Staphylococcus aureus ESAT-6 secretion machinery protein EssA (SAUSA300_0280)

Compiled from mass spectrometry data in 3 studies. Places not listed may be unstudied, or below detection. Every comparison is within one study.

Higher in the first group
growth in milk vs growth on BHI — Staphylococcus aureus JE2 (MRSA) cultures grown on agar — quantified only in Milk (n=5)
growth in milk vs growth on bovine serum — Staphylococcus aureus JE2 (MRSA) cultures grown on agar — quantified only in Milk (n=5)

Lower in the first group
16 h vs 3 h of growth — cells of Staphylococcus aureus USA300 LAC grown in TSB — 2.2x (n=4)
cefazolin (16 µg/mL) vs untreated — Staphylococcus aureus USA300 JE2 cultures in BHI broth — 1.7x (n=3)